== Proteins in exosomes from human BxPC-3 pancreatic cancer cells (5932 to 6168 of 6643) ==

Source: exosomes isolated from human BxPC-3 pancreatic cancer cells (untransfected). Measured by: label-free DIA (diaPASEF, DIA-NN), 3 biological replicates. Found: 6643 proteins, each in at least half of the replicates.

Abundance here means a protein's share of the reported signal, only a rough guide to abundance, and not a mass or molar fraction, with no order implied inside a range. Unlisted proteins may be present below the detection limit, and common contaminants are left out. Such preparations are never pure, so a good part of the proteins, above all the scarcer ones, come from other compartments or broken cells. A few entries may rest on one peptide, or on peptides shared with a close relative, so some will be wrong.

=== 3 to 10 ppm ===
• AAR2 – Protein AAR2 homolog
• ABHD6 – Monoacylglycerol lipase ABHD6; annotated in: late endosome membrane and lysosome
• ABI3 – ABI gene family member 3; annotated in: cytoplasm
• ACAD10 – Acyl-CoA dehydrogenase family member 10
• ADAM15 – Disintegrin and metalloproteinase domain-containing protein 15; annotated in: endomembrane system and cell junction
• AFAP1 – Actin filament-associated protein 1; annotated in: cytoplasm and cytoskeleton
• AFG1L – AFG1-like ATPase; annotated in: mitochondrion
• AKR1C3 – Aldo-keto reductase family 1 member C3; annotated in: cytoplasm
• ALS2 – Alsin
• ANAPC2 – Anaphase-promoting complex subunit 2
• APIP – Methylthioribulose-1-phosphate dehydratase; annotated in: cytoplasm
• ARHGEF16 – Rho guanine nucleotide exchange factor 16; annotated in: cytoplasm
• ARL13B – ADP-ribosylation factor-like protein 13B; annotated in: cell projection and cilium membrane
• ARL6 – ADP-ribosylation factor-like protein 6; annotated in: cell projection and cilium membrane
• ASB3 – Ankyrin repeat and SOCS box protein 3; annotated in: cytoplasm
• ASF1B – Histone chaperone ASF1B; annotated in: nucleus and cytoplasm
• ATG16L2 – Protein Atg16l2; annotated in: cytoplasm and cytosol
• ATPAF1 – ATP synthase mitochondrial F1 complex assembly factor 1; annotated in: mitochondrion
• BCHE – Cholinesterase; annotated in: secreted
• BCL10 – B-cell lymphoma/leukemia 10; annotated in: cytoplasm and perinuclear region
• BMPR1A – Bone morphogenetic protein receptor type-1A; annotated in: cell membrane and cell surface
• BTBD2 – BTB/POZ domain-containing protein 2; annotated in: cytoplasm
• C1GALT1 – Glycoprotein-N-acetylgalactosamine 3-beta-galactosyltransferase 1; annotated in: membrane
• C1orf50 – Uncharacterized protein C1orf50
• CACUL1 – CDK2-associated and cullin domain-containing protein 1
• CBR3 – Carbonyl reductase [NADPH] 3; annotated in: cytoplasm
• CCNH – Cyclin-H; annotated in: nucleus
• CCNL2 – Cyclin-L2; annotated in: nucleus and nucleoplasm
• CENPB – Major centromere autoantigen B; annotated in: nucleus and chromosome
• CEP250 – Centrosome-associated protein CEP250; annotated in: cytoplasm and perinuclear region
• CEP41 – Centrosomal protein of 41 kDa; annotated in: cytoplasm and cytoskeleton
• CEP44 – Centrosomal protein of 44 kDa; annotated in: cytoplasm and cytoskeleton
• CFAP36 – Cilia- and flagella-associated protein 36; annotated in: nucleus and cytoplasm
• CFAP418 – Cilia- and flagella-associated protein 418; annotated in: cytoplasm and photoreceptor inner segment
• CHST13 – Carbohydrate sulfotransferase 13; annotated in: Golgi
• CILP – Cartilage intermediate layer protein 1; annotated in: secreted and extracellular space
• CLN3 – Battenin; annotated in: lysosome and late endosome
• CNOT6 – CCR4-NOT transcription complex subunit 6; annotated in: cytoplasm and nucleus
• COMMD1 – COMM domain-containing protein 1; annotated in: nucleus and cytoplasm
• COQ6 – Ubiquinone biosynthesis monooxygenase COQ6, mitochondrial; annotated in: mitochondrion and Golgi
• CPEB4 – Cytoplasmic polyadenylation element-binding protein 4; annotated in: cytoplasm and cell projection
• CTSV – Cathepsin L2; annotated in: lysosome
• DCAF11 – DDB1- and CUL4-associated factor 11
• DDX55 – ATP-dependent RNA helicase DDX55; annotated in: nucleus and nucleoplasm
• DENND1A – DENN domain-containing protein 1A; annotated in: cytoplasmic vesicle and clathrin-coated vesicle membrane
• DEPDC5 – GATOR1 complex protein DEPDC5; annotated in: lysosome and cytoplasm
• DESI2 – Deubiquitinase DESI2; annotated in: cytoplasm
• DHX32 – Putative pre-mRNA-splicing factor ATP-dependent RNA helicase DHX32; annotated in: nucleus and mitochondrion
• DMXL2 – DmX-like protein 2; annotated in: cytoplasmic vesicle and secretory vesicle
• ECT2 – Protein ECT2; annotated in: nucleus and cytoplasm
• ELP5 – Elongator complex protein 5; annotated in: nucleus and cytoplasm
• EMC4 – ER membrane protein complex subunit 4; annotated in: endoplasmic reticulum
• ENPP2 – Autotaxin; annotated in: secreted
• EPHB2 – Ephrin type-B receptor 2; annotated in: cell membrane and cell projection
• EPX – Eosinophil peroxidase; annotated in: cytoplasmic granule
• ERC1 – ELKS/Rab6-interacting/CAST family member 1; annotated in: cytoplasm and cytoskeleton
• EXD2 – Exonuclease 3'-5' domain-containing protein 2; annotated in: mitochondrion and nucleus
• EYA3 – Protein phosphatase EYA3; annotated in: cytoplasm and nucleus
• FAM83D – Protein FAM83D; annotated in: cytoplasm and cytoskeleton
• FAM98C – Protein FAM98C
• FANCA – Fanconi anemia group A protein; annotated in: nucleus and cytoplasm
• FAS – Tumor necrosis factor receptor superfamily member 6; annotated in: cell membrane and membrane raft
• FCGR3B – Low affinity immunoglobulin gamma Fc region receptor III-B; annotated in: cell membrane and secreted
• FCN1 – Ficolin-1; annotated in: secreted and cell membrane
• FER – Tyrosine-protein kinase Fer; annotated in: cytoplasm and cytoskeleton
• FGFR1OP2 – FGFR1 oncogene partner 2; annotated in: cytoplasm
• FGFR2 – Fibroblast growth factor receptor 2; annotated in: cell membrane and Golgi
• FKBP7 – Peptidyl-prolyl cis-trans isomerase FKBP7; annotated in: endoplasmic reticulum
• FYCO1 – FYVE and coiled-coil domain-containing protein 1; annotated in: cytoplasmic vesicle and autophagosome
• GATC – Glutamyl-tRNA(Gln) amidotransferase subunit C, mitochondrial; annotated in: mitochondrion
• GCC1 – GRIP and coiled-coil domain-containing protein 1; annotated in: cytoplasm and Golgi
• GCHFR – GTP cyclohydrolase 1 feedback regulatory protein; annotated in: nucleus and cytoplasm
• GEMIN2 – Gem-associated protein 2; annotated in: nucleus and gem
• GINS1 – DNA replication complex GINS protein PSF1; annotated in: nucleus and chromosome
• GOLT1B – Vesicle transport protein GOT1B; annotated in: Golgi
• GRAMD2B – GRAM domain-containing protein 2B
• GSDME – Gasdermin-E; annotated in: cell membrane and cytoplasm
• GTF2A2 – Transcription initiation factor IIA subunit 2; annotated in: nucleus
• GTPBP10 – GTP-binding protein 10; annotated in: nucleus and nucleolus
• HACE1 – E3 ubiquitin-protein ligase HACE1; annotated in: Golgi and cytoplasm
• HOXA10 – Homeobox protein Hox-A10; annotated in: nucleus
• HS3ST1 – Heparan sulfate glucosamine 3-O-sulfotransferase 1; annotated in: Golgi
• HSPA1L – Heat shock 70 kDa protein 1-like
• IGF1R – Insulin-like growth factor 1 receptor; annotated in: cell membrane
• IL16 – Pro-interleukin-16; annotated in: secreted and cytoplasm
• ING2 – Inhibitor of growth protein 2; annotated in: nucleus
• IP6K1 – Inositol hexakisphosphate kinase 1; annotated in: cytoplasm and nucleus
• IRAG2 – Inositol 1,4,5-triphosphate receptor associated 2; annotated in: cytoplasm and endoplasmic reticulum
• ISCU – Iron-sulfur cluster assembly enzyme ISCU; annotated in: mitochondrion and cytoplasm
• JUN – Transcription factor Jun; annotated in: nucleus
• JUNB – Transcription factor JunB; annotated in: nucleus
• KCTD3 – BTB/POZ domain-containing protein KCTD3; annotated in: cell membrane
• KLHL6 – Kelch-like protein 6
• KMT2C – Histone-lysine N-methyltransferase 2C; annotated in: nucleus
• LECT2 – Leukocyte cell-derived chemotaxin-2; annotated in: cytoplasm and secreted
• LGI1 – Leucine rich glioma inactivated 1
• LRATD2 – Protein LRATD2
• LRSAM1 – E3 ubiquitin-protein ligase LRSAM1; annotated in: cytoplasm
• MALT1 – Mucosa-associated lymphoid tissue lymphoma translocation protein 1; annotated in: cytoplasm and perinuclear region
• MAN2C1 – Alpha-mannosidase 2C1; annotated in: cytoplasm
• MAP3K5 – Mitogen-activated protein kinase kinase kinase 5; annotated in: cytoplasm and endoplasmic reticulum
• MAPK12 – Mitogen-activated protein kinase 12; annotated in: cytoplasm and nucleus
• MAPK7 – Mitogen-activated protein kinase 7; annotated in: cytoplasm and nucleus
• MAU2 – MAU2 chromatid cohesion factor homolog; annotated in: nucleus and nucleoplasm
• MCOLN2 – Mucolipin-2; annotated in: cell membrane and late endosome membrane
• MED11 – Mediator of RNA polymerase II transcription subunit 11; annotated in: nucleus
• MED6 – Mediator of RNA polymerase II transcription subunit 6; annotated in: nucleus
• MED7 – Mediator of RNA polymerase II transcription subunit 7; annotated in: nucleus
• MEN1 – Menin; annotated in: nucleus
• MGLL – Monoglyceride lipase; annotated in: cytoplasm and cytosol
• MICAL3 – [F-actin]-monooxygenase MICAL3; annotated in: cytoplasm and cell cortex
• MICU1 – Calcium uptake protein 1, mitochondrial; annotated in: mitochondrion
• MIPEP – Mitochondrial intermediate peptidase; annotated in: mitochondrion
• MMGT1 – ER membrane protein complex subunit 5; annotated in: endoplasmic reticulum and Golgi
• MPRIP – Myosin phosphatase Rho-interacting protein; annotated in: cytoplasm and cytoskeleton
• MRPL30 – Large ribosomal subunit protein uL30m; annotated in: mitochondrion
• MRPL35 – Large ribosomal subunit protein bL35m; annotated in: mitochondrion
• MRPL55 – Large ribosomal subunit protein mL55; annotated in: mitochondrion
• MRPS18A – Large ribosomal subunit protein mL66; annotated in: mitochondrion
• MRPS24 – Small ribosomal subunit protein uS3m; annotated in: mitochondrion
• MRPS33 – Small ribosomal subunit protein mS33; annotated in: mitochondrion
• MRRF – Ribosome-recycling factor, mitochondrial; annotated in: mitochondrion
• MT-ND5 – NADH-ubiquinone oxidoreductase chain 5; annotated in: mitochondrion
• MTFP1 – Mitochondrial fission process protein 1; annotated in: mitochondrion
• MTHFS – 5-formyltetrahydrofolate cyclo-ligase; annotated in: cytoplasm
• MTRR – Methionine synthase reductase; annotated in: cytoplasm
• MYH14 – Myosin-14
• NAA11 – N-alpha-acetyltransferase 11; annotated in: cytoplasm and nucleus
• NDUFB6 – NADH dehydrogenase [ubiquinone] 1 beta subcomplex subunit 6; annotated in: mitochondrion
• NDUFS6 – NADH dehydrogenase [ubiquinone] iron-sulfur protein 6, mitochondrial; annotated in: mitochondrion
• NHLRC3 – NHL repeat-containing protein 3; annotated in: secreted
• NSMCE3 – Non-structural maintenance of chromosomes element 3 homolog; annotated in: cytoplasm and nucleus
• NUCKS1 – Nuclear ubiquitous casein and cyclin-dependent kinase substrate 1; annotated in: nucleus and chromosome
• NUFIP1 – FMR1-interacting protein NUFIP1; annotated in: nucleus
• NUFIP2 – FMR1-interacting protein NUFIP2; annotated in: nucleus and cytoplasm
• OGFOD1 – Prolyl 3-hydroxylase OGFOD1; annotated in: cytoplasm and nucleus
• OGFOD3 – 2-oxoglutarate and iron-dependent oxygenase domain-containing protein 3; annotated in: membrane
• ORC1 – Origin recognition complex subunit 1; annotated in: nucleus
• ORC2 – Origin recognition complex subunit 2; annotated in: nucleus
• ORMDL2 – ORM1-like protein 2; annotated in: endoplasmic reticulum
• OTUD7B – OTU domain-containing protein 7B; annotated in: cytoplasm and nucleus
• PADI4 – Protein-arginine deiminase type-4; annotated in: cytoplasm and nucleus
• PAH – Phenylalanine-4-hydroxylase
• PBLD – Phenazine biosynthesis-like domain-containing protein
• PCDH1 – Protocadherin-1; annotated in: cell junction and cell membrane
• PCF11 – Pre-mRNA cleavage complex 2 protein Pcf11; annotated in: nucleus
• PCK1 – Phosphoenolpyruvate carboxykinase, cytosolic [GTP]; annotated in: cytoplasm and cytosol
• PDCD2L – Programmed cell death protein 2-like
• PDE6D – Retinal rod rhodopsin-sensitive cGMP 3',5'-cyclic phosphodiesterase subunit delta; annotated in: cytoplasm and cytosol
• PDRG1 – p53 and DNA damage-regulated protein 1; annotated in: cytoplasm
• PDZD8 – PDZ domain-containing protein 8; annotated in: endoplasmic reticulum
• PEX1 – Peroxisomal ATPase PEX1; annotated in: cytoplasm and cytosol
• PHC2 – Polyhomeotic-like protein 2; annotated in: nucleus
• PI16 – Peptidase inhibitor 16; annotated in: secreted
• PIAS1 – E3 SUMO-protein ligase PIAS1; annotated in: nucleus and pml body
• PIGX – GPI alpha-1,4-mannosyltransferase I, stabilizing subunit; annotated in: endoplasmic reticulum
• PIN4 – Peptidyl-prolyl cis-trans isomerase NIMA-interacting 4; annotated in: nucleus and nucleolus
• PLEKHM1 – Pleckstrin homology domain-containing family M member 1; annotated in: autolysosome membrane and endosome membrane
• PNPLA2 – Patatin-like phospholipase domain-containing protein 2; annotated in: lipid droplet and cell membrane
• POGLUT1 – Protein O-glucosyltransferase 1; annotated in: endoplasmic reticulum
• POGLUT2 – Protein O-glucosyltransferase 2; annotated in: endoplasmic reticulum
• POLE2 – DNA polymerase epsilon subunit 2; annotated in: nucleus
• POLG2 – DNA polymerase subunit gamma-2; annotated in: mitochondrion
• POT1 – Protection of telomeres protein 1; annotated in: nucleus and chromosome
• PRADC1 – Protease-associated domain-containing protein 1; annotated in: secreted
• PRORP – Mitochondrial ribonuclease P catalytic subunit; annotated in: mitochondrion
• PRSS3 – Trypsin-3; annotated in: secreted
• PRUNE1 – Exopolyphosphatase PRUNE1; annotated in: cytoplasm and nucleus
• PSMG4 – Proteasome assembly chaperone 4
• PTPRO – Receptor-type tyrosine-protein phosphatase O; annotated in: membrane
• RAP2A – Ras-related protein Rap-2a; annotated in: midbody and cell projection
• RASSF4 – Ras association domain-containing protein 4
• RBKS – Ribokinase; annotated in: cytoplasm and nucleus
• RBM19 – Probable RNA-binding protein 19; annotated in: nucleus and nucleolus
• RCHY1 – RING finger and CHY zinc finger domain-containing protein 1; annotated in: nucleus and cytoplasm
• RMDN2 – Regulator of microtubule dynamics protein 2; annotated in: membrane and cytoplasm
• RNF166 – E3 ubiquitin-protein ligase RNF166; annotated in: cytoplasm
• RNF34 – E3 ubiquitin-protein ligase RNF34; annotated in: cell membrane and endomembrane system
• SEMA4A – Semaphorin-4A; annotated in: cell membrane
• SEPTIN10 – Septin-10; annotated in: cytoplasm and cytoskeleton
• SEPTIN5 – Septin-5; annotated in: cytoplasm and cytoskeleton
• SERPINB5 – Serpin B5; annotated in: secreted and extracellular space
• SH3BP5L – SH3 domain-binding protein 5-like
• SIPA1L3 – Signal-induced proliferation-associated 1-like protein 3; annotated in: apical cell membrane
• SKP2 – S-phase kinase-associated protein 2; annotated in: cytoplasm and nucleus
• SLBP – Histone RNA hairpin-binding protein; annotated in: cytoplasm and nucleus
• SLC22A4 – Solute carrier family 22 member 4; annotated in: apical cell membrane and basal cell membrane
• SLC23A2 – Solute carrier family 23 member 2; annotated in: cell membrane
• SLC35E1 – Solute carrier family 35 member E1; annotated in: membrane
• SLC35F2 – Solute carrier family 35 member F2; annotated in: membrane
• SLX9 – Ribosome biogenesis protein SLX9 homolog; annotated in: nucleus and nucleolus
• SMARCD1 – SWI/SNF-related matrix-associated actin-dependent regulator of chromatin subfamily D member 1; annotated in: nucleus
• SMCR8 – Guanine nucleotide exchange protein SMCR8; annotated in: cytoplasm and nucleus
• SMYD5 – Protein-lysine N-trimethyltransferase SMYD5; annotated in: cytoplasm
• SP3 – Transcription factor Sp3; annotated in: nucleus and pml body
• SPHK2 – Sphingosine kinase 2; annotated in: cytoplasm and nucleus
• SPTBN2 – Spectrin beta chain
• STAT5B – Signal transducer and activator of transcription 5B; annotated in: cytoplasm and nucleus
• STAU2 – Double-stranded RNA-binding protein Staufen homolog 2; annotated in: cytoplasm and nucleus
• STK16 – Serine/threonine-protein kinase 16; annotated in: cytoplasm and perinuclear region
• TACO1 – Translational activator of cytochrome c oxidase 1; annotated in: mitochondrion
• TAF2 – Transcription initiation factor TFIID subunit 2; annotated in: nucleus
• TAF4 – Transcription initiation factor TFIID subunit 4; annotated in: nucleus
• TANK – TRAF family member-associated NF-kappa-B activator; annotated in: cytoplasm
• TBC1D10A – TBC1 domain family member 10A; annotated in: cell projection and microvillus
• TBC1D14 – TBC1 domain family member 14; annotated in: Golgi
• TDRKH – Tudor and KH domain-containing protein; annotated in: cytoplasm and mitochondrion
• TIMM17A – Mitochondrial import inner membrane translocase subunit Tim17-A; annotated in: mitochondrion
• TIMM17B – Mitochondrial import inner membrane translocase subunit Tim17-B; annotated in: mitochondrion
• TJP3 – Tight junction protein ZO-3; annotated in: cell membrane and cell junction
• TLE5 – TLE family member 5; annotated in: nucleus
• TLL2 – Tolloid-like protein 2; annotated in: secreted
• TM7SF2 – Delta(14)-sterol reductase TM7SF2; annotated in: microsome membrane and endoplasmic reticulum
• TMEM245 – Transmembrane protein 245; annotated in: membrane
• TMEM248 – Transmembrane protein 248; annotated in: membrane
• TMEM41B – Transmembrane protein 41B; annotated in: endoplasmic reticulum and endomembrane system
• TMEM94 – Transmembrane protein 94; annotated in: endoplasmic reticulum
• TMF1 – TATA element modulatory factor; annotated in: cytoplasm and nucleus
• TNC – Tenascin; annotated in: secreted and extracellular space
• TNXB – Tenascin-X; annotated in: secreted and extracellular space
• TPRN – Taperin; annotated in: cell projection and stereocilium
• TRIM3 – Tripartite motif-containing protein 3; annotated in: cytoplasm and early endosome
• TRPM7 – Transient receptor potential cation channel subfamily M member 7; annotated in: cell membrane and cytoplasmic vesicle membrane
• TTC9C – Tetratricopeptide repeat protein 9C
• UBR3 – E3 ubiquitin-protein ligase UBR3; annotated in: membrane
• UFSP2 – Ufm1-specific protease 2; annotated in: endoplasmic reticulum and cytoplasm
• UNG – Uracil-DNA glycosylase; annotated in: mitochondrion and nucleus
• USP32 – Ubiquitin carboxyl-terminal hydrolase 32; annotated in: Golgi
• WDR76 – WD repeat-containing protein 76
• WDR89 – WD repeat-containing protein 89
• XDH – Xanthine dehydrogenase/oxidase; annotated in: cytoplasm and peroxisome
• ZBTB7B – Zinc finger and BTB domain-containing protein 7B; annotated in: nucleus
• ZFAND1 – AN1-type zinc finger protein 1; annotated in: cytoplasm and stress granule
• ZFPM1 – Zinc finger protein ZFPM1; annotated in: nucleus
• ZFX – Zinc finger X-chromosomal protein; annotated in: nucleus
• ZNF404 – Zinc finger protein 404; annotated in: nucleus
• ZSWIM8 – Zinc finger SWIM domain-containing protein 8; annotated in: cytoplasm and cytosol